Chlamydomonas reinhardtii CHLRE_12g499800v5 – Uncharacterized protein

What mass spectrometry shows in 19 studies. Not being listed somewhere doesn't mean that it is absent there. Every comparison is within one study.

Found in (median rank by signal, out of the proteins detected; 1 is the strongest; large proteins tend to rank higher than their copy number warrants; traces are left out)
  cultured cells	rank 840 of 2400 (16 studies, middle half 670 to 1000)

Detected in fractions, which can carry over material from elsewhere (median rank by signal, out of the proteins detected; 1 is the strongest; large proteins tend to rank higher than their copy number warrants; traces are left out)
  cultured cells, mitochondria	rank 110 of 600 (1 study)
  cultured cells, thylakoid membranes	rank 180 of 1300 (1 study)
  cultured cells, thylakoids	rank 440 of 2200 (1 study)
  cultured cells, membranes	rank 460 of 1800 (1 study)